## Cer 18:0;O2/14:0

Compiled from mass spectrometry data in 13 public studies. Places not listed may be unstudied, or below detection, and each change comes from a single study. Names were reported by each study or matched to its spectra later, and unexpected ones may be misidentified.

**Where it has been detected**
- blood plasma (Homo sapiens): 2 studies
- Huh7 cells (Homo sapiens): 1 study
- liver (Homo sapiens): 1 study
- urine (Homo sapiens): 1 study
- subcutaneous adipose tissue (Homo sapiens): 1 study
- visceral adipose tissue (Homo sapiens): 1 study
- esophagus (Homo sapiens): 1 study
- Jurkat cells (Homo sapiens): 1 study
- activated T cell blasts (Homo sapiens): 1 study
- bone (Homo sapiens): 1 study
- HCT116 spheroids (Homo sapiens): 1 study
- HT-29 spheroids (Homo sapiens): 1 study
- T3M4 cells (Homo sapiens): 1 study
- liver (Mus musculus): 1 study
- liver tumor (Mus musculus): 1 study
- retina (Mus musculus): 1 study
- choroid/RPE (Mus musculus): 1 study
- blood plasma (Mus musculus): 1 study

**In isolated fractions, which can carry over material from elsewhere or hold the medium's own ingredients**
- SH-SY5Y cells, endolysosomes (Homo sapiens): 1 study

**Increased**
- bacterial sphingomyelinase (3 h) vs untreated — human T cell blasts activated in vitro from peripheral blood mononuclear cells with IL-2 and PHA — 2.8× (n=5)
- pansteatitis vs healthy, in males — adipose tissue of wild-caught male Mozambique tilapia from Loskop Dam — 11× (n=9)
- cerulenin (IC50, 48 h) vs control — human HCT 116 colorectal cancer spheroids — 4.6× (n=5)

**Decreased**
- esophageal adenocarcinoma vs healthy normal esophagus — esophageal biopsy tissue from patients — 6.3× (n=10)